**Bos taurus NDUFA11 – NADH dehydrogenase [ubiquinone] 1 alpha subcomplex subunit 11**

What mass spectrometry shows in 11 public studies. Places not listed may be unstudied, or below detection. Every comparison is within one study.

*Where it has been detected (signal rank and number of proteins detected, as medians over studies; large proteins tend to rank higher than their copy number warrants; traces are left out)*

sperm | no. 540 of 1700 (3 studies, 400 to 660)
cerebral cortex | no. 620 of 1200 (1 study)
granulosa cells | no. 1400 of 4100 (1 study)
kidney | no. 2500 of 5200 (1 study)
anterior pituitary | no. 2300 of 3800 (1 study)
myoblasts | no. 3100 of 4800 (1 study)

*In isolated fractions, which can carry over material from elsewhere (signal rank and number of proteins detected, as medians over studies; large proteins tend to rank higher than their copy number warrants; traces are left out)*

heart, mitochondria | no. 92 of 3500 (1 study)
retinal rod outer segment discs, membranes | no. 110 of 380 (1 study)
lens cortex, insoluble fraction | no. 220 of 800 (1 study)

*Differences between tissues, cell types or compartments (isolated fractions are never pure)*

outer cortex region 2 vs inner cortex [insoluble fraction of lens cortex fiber cells from bovine lenses]: 1.8× lower (n=4)